Title: PXR1 (Note:Similar to PXR1 Protein PXR1 (Yarrowia lipolytica (strain CLIB 122 / E 150))) in Yarrowia lipolytica

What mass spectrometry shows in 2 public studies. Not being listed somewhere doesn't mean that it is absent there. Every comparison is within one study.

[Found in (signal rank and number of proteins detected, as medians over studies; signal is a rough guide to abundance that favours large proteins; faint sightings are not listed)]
cultured cells  no. 2500 of 4300 (2 studies, 2200 to 2800)

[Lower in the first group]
Yarrowia lipolytica W29 cells in a time-course culture; 29 h vs 8 h: 1.4x (n=2)
Yarrowia lipolytica W29 cells in a time-course culture; 50 h vs 8 h: 1.7x (n=3)